**Bacteroides thetaiotaomicron BT_2144 (Putative oxidoreductase) [Q8A5U4]**

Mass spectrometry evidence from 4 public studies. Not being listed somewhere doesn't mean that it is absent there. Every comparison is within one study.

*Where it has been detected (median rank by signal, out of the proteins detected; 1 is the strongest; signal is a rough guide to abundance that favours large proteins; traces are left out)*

cultured cells | #650 of 1900 (4 studies, 290 to 750)
cultured cells (Bacteroides thetaiotaomicron with Agathobacter rectalis) | #700 of 2000 (1 study)

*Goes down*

BT1221 (G6PDH) deletion vs wild type [whole cells of Bacteroides thetaiotaomicron VPI-5482]: 1.6× (n=6)